# Homo sapiens RNF114 – E3 ubiquitin-protein ligase RNF114 [Q9Y508] (entries 1 to 216 of 649)

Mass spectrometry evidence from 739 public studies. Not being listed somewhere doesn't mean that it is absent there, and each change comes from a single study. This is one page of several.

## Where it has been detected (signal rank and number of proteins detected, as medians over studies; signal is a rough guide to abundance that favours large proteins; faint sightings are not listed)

- IMR-90 cells | no. 690 of 7500 (1 study)
- SK-BR-3 cells | no. 680 of 5600 (3 studies, 300 to 1800)
- imBMEP-A cells | no. 580 of 3500 (1 study)
- 1321N1 cells | no. 1100 of 11000 (1 study)
- SK-MEL-147 cells | no. 1000 of 8000 (1 study)
- BLM cells | no. 1200 of 7700 (1 study)
- HEK293T cells (Homo sapiens with Severe acute respiratory syndrome coronavirus 2) | no. 990 of 5200 (1 study)
- blood | no. 800 of 3400 (1 study)
- mammary epithelial and breast cancer cell lines | no. 970 of 4300 (1 study)
- hematopoietic stem cells | no. 880 of 3500 (1 study)
- SK-MEL-28 cells | no. 1600 of 11000 (1 study)
- lymphoma cell lines | no. 1600 of 9100 (1 study)
- PLB-985 cells | no. 1300 of 5900 (1 study)
- SCC13 cells | no. 1100 of 4400 (1 study)
- H1299 cells | no. 1500 of 7300 (3 studies, 51 to 2600)
- SEM cells | no. 1600 of 8100 (1 study)
- trophectoderm-like cells | no. 1700 of 8600 (1 study)
- MM6 cells | no. 1400 of 5900 (1 study)
- Mono-Mac-6 cells | no. 1500 of 6000 (1 study)
- PL-21 cells | no. 1400 of 5700 (1 study)
- Jurkat cells | no. 1500 of 6300 (16 studies, middle half 1300 to 2400)
- RD cells (Homo sapiens with Enterovirus A71) | no. 990 of 2600 (1 study)
- RC-K8 cells | no. 1700 of 7800 (1 study)
- T-ALL cells | no. 1700 of 7500 (1 study)
- UT-7 cells | no. 1500 of 5900 (1 study)
- KG-1 cells | no. 1600 of 6000 (1 study)
- mobilized peripheral blood CD34+ cells | no. 1900 of 8300 (1 study)
- HEK293A cells | no. 1400 of 4400 (1 study)
- NT2-D1 cells | no. 1500 of 4800 (1 study)
- NCI-H1975 cells | no. 1900 of 7900 (1 study)
- leukemic stem/progenitor cells | no. 1900 of 7800 (1 study)
- OPM-2 cells | no. 1900 of 8100 (1 study)
- OCI-Ly1 cells | no. 1900 of 7900 (1 study)
- RS4;11 cells | no. 1600 of 5800 (1 study)
- fibroblasts (Homo sapiens with human cytomegalovirus) | no. 1800 of 6600 (1 study)
- SiHa cells (Homo sapiens with Human papillomavirus type 16) | no. 1400 of 3900 (1 study)
- SCC61 cells | no. 1300 of 3300 (1 study)
- CaOV3 cells | no. 1600 of 5000 (1 study)
- HUVEC-CS cells | no. 1700 of 5900 (1 study)
- B-ALL cells | no. 950 of 1800 (1 study)
- H1792 cells | no. 1200 of 2900 (1 study)
- OVCAR-3 cells | no. 1900 of 7300 (3 studies, 1000 to 4400)
- DAOY cells | no. 1800 of 5900 (2 studies, 1700 to 1800)
- HFFF-TERT fibroblasts (Homo sapiens with Human betaherpesvirus 5) | no. 2000 of 7800 (1 study)
- T24 cells | no. 1700 of 5700 (3 studies, 370 to 2800)
- LP-1 cells | no. 2100 of 8100 (1 study)
- HK-2 cells (Homo sapiens with Severe acute respiratory syndrome coronavirus 2) | no. 1500 of 4300 (1 study)
- NCI-H23 cells | no. 1800 of 6100 (2 studies, 750 to 2800)
- PC-3 cells | no. 1900 of 7200 (6 studies, 1300 to 2600)
- OECM-1 cells | no. 1900 of 6700 (1 study)
- cervical squamous cell carcinoma cells | no. 1800 of 6300 (1 study)
- LPS141 cells | no. 1900 of 6600 (1 study)
- U1 cells (Homo sapiens with Human immunodeficiency virus 1) | no. 1900 of 6400 (1 study)
- HPB-ALL cells | no. 1300 of 3200 (1 study)
- MOLT-4 cells | no. 1700 of 5600 (2 studies, 1100 to 2400)
- heart left ventricle | no. 1700 of 5600 (2 studies, 1700 to 1800)
- JHOC-5 cells | no. 2000 of 6900 (2 studies, 1500 to 2400)
- U937 cells | no. 1800 of 5800 (5 studies, 1300 to 3400)
- Caco-2 cells | no. 1600 of 4900 (6 studies, 1200 to 2000)
- Merkel cell carcinoma xenograft tumor (Homo sapiens with Mus musculus) | no. 2400 of 11000 (1 study)
- HL-60 cells | no. 1800 of 5500 (4 studies, 440 to 3700)
- CCRF-CEM cells | no. 1400 of 3600 (1 study)
- SIG-M5 cells | no. 1800 of 5800 (1 study)
- MCF-7 cells | no. 1700 of 4800 (26 studies, middle half 1400 to 2600)
- NIH:OVCAR-3 cells | no. 1700 of 4900 (1 study)
- hTERT RPE-1 cells | no. 1900 of 6100 (2 studies, 1600 to 2200)
- HPAF-II cells | no. 1100 of 1900 (1 study)
- C-28/I2 cells | no. 1500 of 3800 (1 study)
- JJN-3 cells | no. 2300 of 8400 (1 study)
- LM3 cells | no. 1800 of 5300 (1 study)
- NCI-H660 cells | no. 2400 of 9500 (1 study)
- SW1990 cells | no. 2100 of 7000 (1 study)
- KG-1a cells | no. 1900 of 6000 (1 study)
- VL-17A cells | no. 1900 of 6100 (1 study)
- MDA-MB-468 cells | no. 2000 of 6200 (4 studies, 1400 to 3900)
- BT-20 cells | no. 2000 of 6000 (2 studies, 1700 to 2200)
- OCI-AML5 cells | no. 1900 of 5900 (1 study)
- H9 embryonic stem cells | no. 1700 of 4600 (1 study)
- HGEK-16 gingival keratinocytes (Homo sapiens with Aggregatibacter aphrophilus with Aggregatibacter actinomycetemcomitans) | no. 1500 of 3300 (1 study)
- naive pluripotent stem cells | no. 1700 of 4300 (1 study)
- ME-1 cells | no. 1900 of 5800 (1 study)
- keratinocytes | no. 1700 of 4200 (2 studies, 1100 to 2200)
- SNU-423 cells | no. 2100 of 6600 (1 study)
- iPSC-derived macrophages | no. 2500 of 9100 (1 study)
- HMC3 cells | no. 2300 of 8100 (2 studies, 1100 to 3500)
- Caco-2 cells (Homo sapiens with Severe acute respiratory syndrome coronavirus 2) | no. 1800 of 5100 (4 studies, 1600 to 3100)
- BeWo b30 cells | no. 1600 of 4000 (1 study)
- HGEK-16 gingival keratinocytes (Homo sapiens with Aggregatibacter aphrophilus) | no. 1500 of 3300 (1 study)
- U251 cells | no. 2100 of 6600 (2 studies, 1600 to 2700)
- Caki-2 cells | no. 1500 of 3300 (1 study)
- UM-UC-3 cells | no. 1900 of 5200 (1 study)
- KURAMOCHI cells | no. 1900 of 5100 (1 study)
- K562 cells | no. 2000 of 6000 (20 studies, middle half 1600 to 2900)
- oocytes | no. 1100 of 1900 (1 study)
- EOL-1 cells | no. 2000 of 5900 (1 study)
- RPMI-8226 cells | no. 2100 of 6200 (2 studies, 1900 to 2200)
- SNU-C5 cells (Homo sapiens with Escherichia coli) | no. 2500 of 9100 (1 study)
- Panc-1 cells | no. 2100 of 6200 (6 studies, 1200 to 3300)
- ML-2 cells | no. 2000 of 5800 (1 study)
- BJ-5ta cells | no. 2100 of 6400 (1 study)
- NB4 cells | no. 1900 of 4900 (2 studies, 1600 to 2100)
- colon organoids | no. 2300 of 7500 (1 study)
- tumor | no. 2100 of 6200 (1 study)
- left atrium | no. 2000 of 5300 (1 study)
- LN-229 cells | no. 1500 of 2900 (1 study)
- induced pluripotent stem cells | no. 2400 of 7800 (12 studies, middle half 2100 to 3400)
- SNU-C5 cells | no. 2400 of 8000 (1 study)
- AGS cells | no. 2000 of 5300 (3 studies, 1800 to 2200)
- PANC-1 and stellate cell co-culture | no. 1300 of 2200 (1 study)
- JeKo-1 cells | no. 2100 of 5500 (1 study)
- T47D cells | no. 2100 of 5600 (5 studies, 1500 to 3700)
- MCF7 and T47D cells | no. 2400 of 7400 (1 study)
- right atrium | no. 2000 of 5200 (2 studies, 1800 to 2300)
- SW480 cells | no. 2400 of 7400 (6 studies, 1800 to 2900)
- 2-cell embryo | no. 2200 of 6100 (1 study)
- MM.1S cells | no. 2300 of 6800 (5 studies, 1900 to 4400)
- ECRF24 cells | no. 1600 of 3300 (1 study)
- jejunal enteroids | no. 2300 of 6700 (1 study)
- iPSC-derived myoblasts | no. 2100 of 5700 (1 study)
- CHME3 cells | no. 1800 of 3800 (1 study)
- A-498 cells | no. 2100 of 5300 (2 studies, 1500 to 2700)
- Huh7 cells | no. 2400 of 7400 (9 studies, middle half 2100 to 3600)
- OCI-AML3 cells | no. 1900 of 4300 (3 studies, 1700 to 2200)
- naive T cells | no. 2100 of 5400 (1 study)
- A431 cells | no. 2200 of 6200 (4 studies, 1700 to 4400)
- SUP-T1 cells | no. 1600 of 3100 (1 study)
- CD4+ CAR-T cells | no. 2100 of 5100 (1 study)
- HGEK-16 gingival keratinocytes (Homo sapiens with Aggregatibacter actinomycetemcomitans) | no. 1700 of 3300 (1 study)
- iPSC-derived astrocytes (Homo sapiens with JC polyomavirus) | no. 2500 of 7600 (1 study)
- IGROV1 cells | no. 2100 of 5200 (1 study)
- P12-ICHIKAWA cells | no. 1700 of 3300 (1 study)
- MOLM-13 cells | no. 2200 of 5800 (3 studies, 620 to 3200)
- embryonic stem cells | no. 2600 of 8100 (4 studies, 2200 to 3100)
- OVSAHO cells | no. 2000 of 5000 (1 study)
- HEK293 cells | no. 2300 of 6200 (40 studies, middle half 1900 to 3400)
- OV81.2 cells | no. 2500 of 7200 (1 study)
- Kasumi-1 cells | no. 2000 of 4500 (3 studies, 1800 to 2600)
- colorectal tumor | no. 2400 of 7000 (2 studies, 2400 to 2500)
- SD-1 cells | no. 2200 of 5700 (1 study)
- LOUCY cells | no. 1800 of 3600 (1 study)
- SW620 cells | no. 2400 of 6700 (4 studies, 2200 to 2700)
- MDA-MB-231 cells | no. 2200 of 5800 (20 studies, middle half 2000 to 3000)
- HEK293 Flp-In cells | no. 2700 of 8400 (1 study)
- T cells | no. 1800 of 3600 (2 studies, 1500 to 2000)
- BT-474 cells | no. 2300 of 6100 (3 studies, 1500 to 3900)
- SK-MEL-2 cells | no. 2400 of 6600 (1 study)
- skeletal muscle | no. 1900 of 4200 (5 studies, 1300 to 3100)
- NCI-H292 cells | no. 2300 of 6000 (1 study)
- GAMG cells | no. 2500 of 7000 (2 studies, 1500 to 3400)
- epithelial cells | no. 1600 of 2900 (1 study)
- RKO cells | no. 2300 of 5900 (7 studies, 1900 to 4600)
- gastric cancer cell lines | no. 2600 of 7500 (1 study)
- CD8+ CAR-T cells | no. 2400 of 6400 (1 study)
- MD55A3 cells | no. 2600 of 7700 (1 study)
- KARPAS-45 cells | no. 1700 of 3400 (1 study)
- HepG2 cells | no. 2500 of 6700 (17 studies, middle half 2200 to 3300)
- SW1463 cells | no. 2800 of 8600 (1 study)
- MV4-11 cells | no. 2400 of 6300 (6 studies, 1800 to 3900)
- HFFF-TERT fibroblasts | no. 2500 of 6900 (2 studies, 2400 to 2600)
- SKM-1 cells | no. 2300 of 6000 (1 study)
- HGEK-16 gingival keratinocytes | no. 1700 of 3100 (1 study)
- pancreatic cancer cells | no. 2600 of 7000 (2 studies, 2000 to 3100)
- MRC-5 cells (Homo sapiens with Simian adenovirus Y25 with Severe acute respiratory syndrome coronavirus 2) | no. 2300 of 5900 (1 study)
- HCC1937 cells | no. 1900 of 4100 (1 study)
- MUTZ-3 cells | no. 2000 of 4200 (1 study)
- SK-MEL-239 cells | no. 2100 of 4700 (1 study)
- memory T cells | no. 2300 of 5500 (1 study)
- KMS-34 cells | no. 2100 of 4700 (1 study)
- HEK293T cells | no. 2300 of 5600 (36 studies, middle half 1800 to 2800)
- lung | no. 2900 of 8800 (3 studies, 1900 to 3800)
- THP-1 cells | no. 2400 of 6100 (10 studies, middle half 1700 to 2700)
- ovarian clear cell carcinoma cells | no. 2400 of 6100 (1 study)
- SCaBER cells | no. 2300 of 5400 (1 study)
- umbilical vein endothelial cells | no. 2500 of 6500 (1 study)
- ALL-SIL cells | no. 1800 of 3300 (1 study)
- podocytes | no. 1700 of 2900 (1 study)
- A2780 cells | no. 2700 of 7300 (3 studies, 1800 to 3100)
- OCI-AML2 cells | no. 2300 of 5200 (2 studies, 2000 to 2600)
- PEER cells | no. 1800 of 3400 (1 study)
- skeletal muscle myotubes | no. 1800 of 3400 (2 studies, 1600 to 2100)
- AC16 cells | no. 2500 of 6500 (2 studies, 1500 to 3500)
- prostate cancer cells | no. 2600 of 7100 (3 studies, 330 to 3400)
- mature monocyte-derived dendritic cells | no. 1900 of 3800 (1 study)
- THP-1 cells (Homo sapiens with Semliki Forest virus) | no. 2200 of 4900 (1 study)
- Caki-1 cells | no. 1800 of 3400 (1 study)
- ES-2 cells | no. 2200 of 4800 (1 study)
- EA.hy926 cells | no. 2800 of 7900 (2 studies, 2000 to 3600)
- Flp-In T-REx 293 cells | no. 2900 of 8300 (1 study)
- dermal fibroblasts | no. 2400 of 5800 (6 studies, 1500 to 3300)
- pericytes (Homo sapiens with Human immunodeficiency virus 1 with Severe acute respiratory syndrome coronavirus 2) | no. 2500 of 6500 (1 study)
- HFFF-TERT fibroblasts (Homo sapiens with Vaccinia virus) | no. 2600 of 6900 (2 studies, 2300 to 3000)
- HCT116 cells | no. 2500 of 6300 (19 studies, middle half 2200 to 3300)
- glioblastoma cells | no. 3000 of 8700 (2 studies, 2800 to 3100)
- articular chondrocytes | no. 2700 of 7200 (1 study)
- HK-2 cells | no. 2200 of 4600 (2 studies, 1700 to 2600)
- HFFF-TERT fibroblasts (Homo sapiens with human cytomegalovirus) | no. 2700 of 7300 (1 study)
- left ventricle | no. 2500 of 6100 (2 studies, 1900 to 3100)
- 2102Ep cells | no. 1800 of 3200 (1 study)
- colorectal cancer organoid cells | no. 2200 of 4700 (2 studies, 1900 to 2500)
- WM239A cells | no. 2700 of 7200 (1 study)
- Huh7 cells (Homo sapiens with Severe acute respiratory syndrome coronavirus 2) | no. 2500 of 5900 (2 studies, 1500 to 3500)
- EBC-1 cells | no. 2700 of 7100 (1 study)
- 143B cells | no. 2200 of 4500 (1 study)
- SET-2 cells | no. 2500 of 5900 (1 study)
- colon cancer cells | no. 2500 of 6100 (1 study)
- Ishikawa cells | no. 2000 of 3900 (1 study)
- RD cells | no. 2900 of 7700 (2 studies, 2800 to 2900)
- glioblastoma stem cells | no. 1900 of 3400 (1 study)
- motor cortex | no. 1800 of 3000 (1 study)
- SK-OV-3 cells | no. 2200 of 4400 (4 studies, 580 to 2900)
- Huh7 xenograft tumor (Homo sapiens with Mus musculus) | no. 2200 of 4400 (1 study)
- acute myeloid leukemia cells | no. 2100 of 4300 (1 study)
- cultured breast cell line | no. 2700 of 6900 (1 study)
- HPDE cells | no. 1700 of 2500 (1 study)
- N/TERT keratinocytes | no. 2200 of 4700 (1 study)
- gingival fibroblasts (Homo sapiens with Human alphaherpesvirus 1) | no. 2400 of 5200 (1 study)